Title: MIPEP Peptidase_M3 domain-containing protein, Gallus gallus [A0A8V0XKD1]

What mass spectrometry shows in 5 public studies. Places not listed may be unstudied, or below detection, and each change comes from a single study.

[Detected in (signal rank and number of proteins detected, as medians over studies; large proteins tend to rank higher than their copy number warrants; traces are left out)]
chondrogenic micromass culture  rank 2300 of 5900 (1 study)
DT40 cells  rank 2200 of 4100 (1 study)
liver  rank 3000 of 5300 (1 study)
midbrain  rank 4000 of 5800 (1 study)

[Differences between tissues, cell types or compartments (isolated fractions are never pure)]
Gallus gallus embryo cells | migrasomes (trypsin) vs cell body | 1.9× higher (n=2)